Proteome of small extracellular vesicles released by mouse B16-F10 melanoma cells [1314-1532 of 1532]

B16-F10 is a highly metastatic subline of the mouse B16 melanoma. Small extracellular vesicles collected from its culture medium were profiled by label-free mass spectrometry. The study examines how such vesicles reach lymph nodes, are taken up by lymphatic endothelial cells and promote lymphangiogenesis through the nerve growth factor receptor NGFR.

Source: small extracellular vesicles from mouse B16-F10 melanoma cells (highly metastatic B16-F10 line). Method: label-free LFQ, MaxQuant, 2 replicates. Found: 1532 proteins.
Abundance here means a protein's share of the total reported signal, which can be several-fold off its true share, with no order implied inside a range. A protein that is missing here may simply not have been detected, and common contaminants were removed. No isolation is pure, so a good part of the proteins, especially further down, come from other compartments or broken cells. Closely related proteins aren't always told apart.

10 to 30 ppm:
Aladin (Aaas) [P58742]; Phospholipid-transporting ATPase ABCA1 (Abca1) [P41233]; ATP-binding cassette sub-family F member 1 (Abcf1) [Q6P542]; Alpha/beta hydrolase domain-containing protein 17B (Abhd17b) [Q7M759]; Angiotensin-converting enzyme (Ace) [P09470]; Long-chain-fatty-acid--CoA ligase 4 (Acsl4) [Q9QUJ7]; ADAMTS-like protein 4 (Adamtsl4) [Q80T21]; Aminoacyl tRNA synthase complex-interacting multifunctional protein 2 (Aimp2) [Q8R010]; Aldose reductase-related protein 2 (Akr1b8) [P45377]; Aldehyde dehydrogenase, cytosolic 1 (Aldh1a7) [O35945]; Angiopoietin-related protein 3 (Angptl3) [Q9R182]; ADP-ribosylation factor 2 (Arf2) [Q8BSL7]; Betaine--homocysteine S-methyltransferase 1 (Bhmt/Bhmt2) [O35490]; Brother of CDO (Boc) [Q6AZB0]; Calcium homeostasis modulator protein 2 (Calhm2) [Q8VEC4]; Peripheral plasma membrane protein CASK (Cask) [O70589]; CD99 antigen-like protein 2 (Cd99l2) [Q8BIF0]; Cadherin EGF LAG seven-pass G-type receptor 2 (Celsr2) [Q9R0M0]; Metal transporter CNNM2 (Cnnm2) [Q3TWN3]; Collectin-10 (Colec10) [Q8CF98]; Copine-1 (Cpne1) [Q8C166]; Protein CREG1 (Creg1) [O88668]; Cullin-1 (Cul1) [Q9WTX6].
Dehydrodolichyl diphosphate synthase complex subunit Dhdds (Dhdds) [Q99KU1]; Dipeptidyl peptidase 3 (Dpp3) [Q99KK7]; Eukaryotic translation initiation factor 3 subunit C (Eif3c) [Q8R1B4]; Eukaryotic translation initiation factor 4 gamma 1 (Eif4g1) [Q6NZJ6]; Bis(5'-adenosyl)-triphosphatase enpp4 (Enpp4) [Q8BTJ4]; Protein 4.1 (Epb41) [P48193]; Band 4.1-like protein 4A (Epb41l4a) [P52963]; Extracellular serine/threonine protein kinase FAM20C (Fam20c) [Q5MJS3]; Protein FAM98A (Fam98a) [Q3TJZ6]; Fibroblast growth factor receptor substrate 2 (Frs2) [Q8C180]; Secreted frizzled-related protein 3 (Frzb) [P97401]; Plasma alpha-L-fucosidase (Fuca2) [Q99KR8]; Guanine nucleotide-binding protein subunit beta-4 (Gnb4) [P29387]; Guanine nucleotide-binding protein G(I)/G(S)/G(O) subunit gamma-10 (Gng10) [Q9CXP8]; N-acetylglucosamine-6-sulfatase (Gns) [Q8BFR4]; Golgi integral membrane protein 4 (Golim4) [Q8BXA1]; Protein C10 (Grcc10) [O35127]; Histone H1.0 (H1-0) [P10922]; Heterogeneous nuclear ribonucleoprotein A1 (Hnrnpa1) [P49312]; Heterogeneous nuclear ribonucleoproteins A2/B1 (Hnrnpa2b1) [O88569]; Hypoxanthine-guanine phosphoribosyltransferase (Hprt1) [P00493]; Laminin subunit beta-1 (Lamb1) [P02469]; LIM and SH3 domain protein 1 (Lasp1) [Q61792].
Lysosomal acid lipase/cholesteryl ester hydrolase (Lipa) [Q9Z0M5]; Volume-regulated anion channel subunit LRRC8C (Lrrc8c) [Q8R502]; Acyl-protein thioesterase 1 (Lypla1) [P97823]; Myelin basic protein (Mbp) [P04370]; Mucolipin-2 (Mcoln2) [Q8K595]; MyoD family inhibitor domain-containing protein (Mdfic) [Q8BX65]; Multiple epidermal growth factor-like domains protein 10 (Megf10) [Q6DIB5]; Hippocampus abundant transcript-like protein 1 (Mfsd14b) [Q8CIA9]; Ubiquitin carboxyl-terminal hydrolase MINDY-3 (Mindy3) [Q9CV28]; E3 ubiquitin-protein ligase makorin-1 (Mkrn1) [Q9QXP6]; Large ribosomal subunit protein bL35m (Mrpl35) [Q9CQL6]; Nicotinamide phosphoribosyltransferase (Nampt) [Q99KQ4]; Atrial natriuretic peptide receptor 2 (Npr2) [Q6VVW5]; Sterol-4-alpha-carboxylate 3-dehydrogenase, decarboxylating (Nsdhl) [Q9R1J0]; Vesicle-fusing ATPase (Nsf) [P46460]; Prolyl 4-hydroxylase subunit alpha-1 (P4ha1) [Q60715]; Platelet-activating factor acetylhydrolase IB subunit alpha2 (Pafah1b2) [Q61206]; Serine/threonine-protein kinase PAK 2 (Pak2) [Q8CIN4]; Protein-L-isoaspartate(D-aspartate) O-methyltransferase (Pcmt1) [P23506]; Peflin (Pef1) [Q8BFY6]; Xaa-Pro dipeptidase (Pepd) [Q11136]; Type 1 phosphatidylinositol 4,5-bisphosphate 4-phosphatase (Pip4p1) [Q3TWL2]; Probable thioesterase PNKD (Pnkd) [Q69ZP3].
cAMP-dependent protein kinase catalytic subunit beta (Prkacb) [P68181]; Receptor-type tyrosine-protein phosphatase O (Ptpro) [E9Q612]; Peroxidasin homolog (Pxdn) [Q3UQ28]; Glycogen phosphorylase, brain form (Pygb) [Q8CI94]; Ras-related protein Rab-31 (Rab31) [Q921E2]; Retinol-binding protein 1 (Rbp1) [Q00915]; Rho-related BTB domain-containing protein 3 (Rhobtb3) [Q9CTN4]; E3 ubiquitin-protein ligase RNF13 (Rnf13) [O54965]; Large ribosomal subunit protein uL5 (Rpl11) [Q9CXW4]; Ras-related GTP-binding protein C (Rragc/Rragd) [Q99K70]; Syndecan-2 (Sdc2) [P43407]; SEC23-interacting protein (Sec23ip) [Q6NZC7]; SH3 and PX domain-containing protein 2A (Sh3pxd2a) [O89032]; Solute carrier family 12 member 9 (Slc12a9) [Q99MR3]; Reduced folate transporter (Slc19a1) [P41438]; Choline transporter-like protein 2 (Slc44a2) [Q8BY89]; Sorting nexin-18 (Snx18) [Q91ZR2]; Sorting nexin-6 (Snx6) [Q6P8X1]; Sorting nexin-9 (Snx9) [Q91VH2]; Spastin (Spast) [Q9QYY8]; Protein sprouty homolog 1 (Spry1) [Q9QXV9]; SPRY domain-containing protein 7 (Spryd7) [Q3TFQ1]; Signal recognition particle subunit SRP72 (Srp72) [E9Q740].
Serine/arginine-rich splicing factor 1 (Srsf1) [Q6PDM2]; Serine/threonine-protein kinase 24 (Stk24/Stk25) [Q99KH8]; TFG protein (Tfg) [Q9Z1A1]; Talin-2 (Tln2) [Q71LX4]; Transmembrane emp24 domain-containing protein 7 (Tmed7) [E9Q7G1]; Transmembrane protein 106C (Tmem106c) [Q80VP8]; Putative divalent cation/proton antiporter TMEM165 (Tmem165) [P52875]; Transportin-1 (Tnpo1) [Q8BFY9]; Tropomyosin alpha-1 chain (Tpm1) [P58771]; Tropomyosin alpha-4 chain (Tpm4) [Q6IRU2]; NEDD8-conjugating enzyme Ubc12 (Ube2m) [P61082]; USP6 N-terminal-like protein (Usp6nl) [Q80XC3]; Vacuolar protein sorting-associated protein 37A (Vps37a) [Q8CHS8]; WD repeat and FYVE domain-containing protein 2 (Wdfy2) [Q8BUB4]; Protein YIPF6 (Yipf6) [Q8BR70]; Zyxin (Zyx) [Q62523].

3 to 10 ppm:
Bcl-2-like protein (1700003F12Rik) [Q9DAQ3]; Lysophosphatidylserine lipase ABHD12 (Abhd12) [Q99LR1]; Alpha/beta hydrolase domain-containing protein 17A (Abhd17a) [Q99JW1]; Alpha/beta hydrolase domain-containing protein 17C (Abhd17c) [Q8VCV1]; Glycogen debranching enzyme (Agl) [F8VPN4]; Aminopeptidase N (Anpep) [P97449]; AP-2 complex subunit alpha-2 (Ap2a2) [P17427]; ADP-ribosylation factor-like protein 3 (Arl3) [Q9WUL7]; Actin-related protein 2/3 complex subunit 1A (Arpc1a) [Q9R0Q6]; Arylsulfatase B (Arsb) [P50429]; Sarcoplasmic/endoplasmic reticulum calcium ATPase 1 (Atp2a1/Atp2a2) [Q8R429]; ATP synthase F(0) complex subunit f, mitochondrial (Atp5mf) [P56135]; Ataxin-2-like protein (Atxn2l) [Q7TQH0]; Beta-2-microglobulin (B2m) [P01887]; Brain acid soluble protein 1 (Basp1) [Q91XV3]; Basal cell adhesion molecule (Bcam) [Q9R069]; BCL2/adenovirus E1B 19 kDa protein-interacting protein 3-like (Bnip3l) [Q9Z2F7].
eIF5-mimic protein 2 (Bzw1) [Q9CQC6]; Calcium-binding protein 39 (Cab39) [Q06138]; Macrophage-capping protein (Capg) [P24452]; Calpain-7 (Capn7) [Q9R1S8]; Serine/threonine-protein kinase MRCK beta (Cdc42bpb) [Q7TT50]; H(+)/Cl(-) exchange transporter 5 (Clcn5) [Q9WVD4]; Battenin (Cln3) [Q61124]; Carboxymethylenebutenolidase homolog (Cmbl) [Q8R1G2]; Collagen alpha-1(XV) chain (Col15a1) [O35206]; Collagen alpha-1(I) chain (Col1a1) [P11087]; Procollagen galactosyltransferase 1 (Colgalt1) [Q8K297]; Coatomer subunit beta' (Copb2) [O55029]; Citrate synthase, mitochondrial (Cs) [Q9CZU6]; Dynactin subunit 1 (Dctn1) [O08788]; Probable ATP-dependent RNA helicase DDX20 (Ddx20) [Q9JJY4]; Probable ATP-dependent RNA helicase DDX5 (Ddx5/Ddx17) [Q61656]; Deoxyribose-phosphate aldolase (Dera) [Q91YP3].
Disks large homolog 5 (Dlg5) [E9Q9R9]; Probable E3 ubiquitin-protein ligase DTX2 (Dtx2) [Q8R3P2]; Eukaryotic translation initiation factor 2 subunit 3, X-linked (Eif2s3x/Eif2s3y) [Q9Z0N1]; Eukaryotic translation initiation factor 3 subunit I (Eif3i) [Q9QZD9]; Mammalian ependymin-related protein 1 (Epdr1) [Q99M71]; Limbin (Evc2) [Q8K1G2]; Ubiquitin-like FUBI-ribosomal protein eS30 fusion protein (Fau) [P62862]; Gap junction alpha-3 protein (Gja3) [Q64448]; Golgi apparatus protein 1 (Glg1) [Q61543]; Bifunctional UDP-N-acetylglucosamine 2-epimerase/N-acetylmannosamine kinase (Gne) [Q91WG8]; Huntingtin-interacting protein 1 (Hip1) [Q8VD75]; Immunoglobulin-binding protein 1 (Igbp1) [Q61249]; Protein jagged-1 (Jag1) [Q9QXX0]; Junction plakoglobin (Jup) [Q02257]; Kinesin-like protein KIF20B (Kif20b) [Q80WE4]; Kinesin-like protein KIF21B (Kif21b) [Q9QXL1]; Kinesin light chain 1 (Klc1) [O88447].
Cytosol aminopeptidase (Lap3) [Q9CPY7]; Melanoma-associated antigen D1 (Maged1) [Q9QYH6]; E3 ubiquitin-protein ligase MARCHF8 (Marchf8) [Q9DBD2]; MAP/microtubule affinity-regulating kinase 3 (Mark3/Mark4/Mark2/…) [Q03141]; Mannan-binding lectin serine protease 2 (Masp2) [Q91WP0]; Unconventional myosin-Ie (Myo1e) [E9Q634]; Neurobeachin-like protein 2 (Nbeal2) [Q6ZQA0]; Adaptin ear-binding coat-associated protein 2 (Necap2) [Q9D1J1]; Neuropilin and tolloid-like protein 2 (Neto2) [Q8BNJ6]; Nostrin (Nostrin) [Q6WKZ7]; NPC intracellular cholesterol transporter 2 (Npc2) [Q9Z0J0]; NudC domain-containing protein 2 (Nudcd2) [Q9CQ48]; Calcium release-activated calcium channel protein 1 (Orai1) [Q8BWG9]; Serine/threonine-protein kinase OSR1 (Oxsr1) [Q6P9R2]; Partitioning defective 3 homolog (Pard3) [E9PYJ2]; Procollagen C-endopeptidase enhancer 1 (Pcolce) [Q61398]; Pyruvate dehydrogenase E1 component subunit beta, mitochondrial (Pdhb) [Q9D051].
Pyridoxal kinase (Pdxk) [Q8K183]; Phosphatidylinositol 4-phosphate 5-kinase type-1 alpha (Pip5k1a/Pip5k1b/Pip5k1c) [P70182]; 1-phosphatidylinositol 4,5-bisphosphate phosphodiesterase beta-3 (Plcb3) [P51432]; Pleckstrin homology domain-containing family A member 1 (Plekha1) [Q8BUL6]; Serine/threonine-protein kinase PLK1 (Plk1) [Q07832]; Plastin-3 (Pls3) [Q99K51]; Liprin-beta-1 (Ppfibp1) [Q8C8U0]; Protein phosphatase 1 regulatory subunit 12A (Ppp1r12a) [Q9DBR7]; Protein phosphatase 1 regulatory subunit 12C (Ppp1r12c) [Q3UMT1]; Thioredoxin-dependent peroxide reductase, mitochondrial (Prdx3) [P20108]; Ras-related protein Rab-43 (Rab43) [Q8CG50]; E3 ubiquitin-protein ligase RNF19B (Rnf19b) [A2A7Q9]; E3 ubiquitin-protein ligase RNF217 (Rnf217) [D3YYI7]; Dolichyl-diphosphooligosaccharide--protein glycosyltransferase subunit 2 (Rpn2) [Q9DBG6]; RuvB-like 2 (Ruvbl2) [Q9WTM5]; Protein S100-A16 (S100a16) [Q9D708]; Sec1 family domain-containing protein 1 (Scfd1) [Q8BRF7].
Small glutamine-rich tetratricopeptide repeat-containing protein alpha (Sgta) [Q8BJU0]; Monocarboxylate transporter 7 (Slc16a6) [B1AT66]; Solute carrier family 2, facilitated glucose transporter member 6 (Slc2a6) [Q3UDF0]; Sodium/hydrogen exchanger 1 (Slc9a1) [Q61165]; Sorbin and SH3 domain-containing protein 1 (Sorbs1) [Q62417]; SLIT-ROBO Rho GTPase-activating protein 2 (Srgap2/Srgap1) [Q91Z67]; Protein TANC1 (Tanc1) [Q0VGY8]; Serine/threonine-protein kinase TAO3 (Taok3) [Q8BYC6]; TBC1 domain family member 10A (Tbc1d10a) [P58802]; Serine/threonine-protein kinase TBK1 (Tbk1) [Q9WUN2]; Tissue factor pathway inhibitor (Tfpi) [O54819]; Thyroglobulin (Tg) [O08710]; Tyrosine-protein kinase receptor Tie-1 (Tie1) [Q06806]; Transmembrane 9 superfamily member 1 (Tm9sf1) [Q9DBU0]; Transmembrane protein 43 (Tmem43) [Q9DBS1]; Tumor protein D54 (Tpd52l2) [Q9CYZ2]; E3 ubiquitin-protein ligase TRIP12 (Trip12) [G5E870].
Transient receptor potential cation channel subfamily M member 7 (Trpm7) [Q923J1]; Tubulin beta-2A chain (Tubb2a) [Q7TMM9]; Palmitoyltransferase ZDHHC18 (Zdhhc18) [Q5Y5T2]; Abscission/NoCut checkpoint regulator (Zfyve19) [Q9DAZ9].

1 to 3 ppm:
Bridge-like lipid transfer protein family member 1 (Bltp1) [A2AAE1]; Epidermal growth factor-like protein 7 (Egfl7) [Q9QXT5]; EvC complex member EVC (Evc) [P57680]; Rhotekin (Rtkn) [Q8C6B2]; Spectrin alpha chain, non-erythrocytic 1 (Sptan1) [P16546].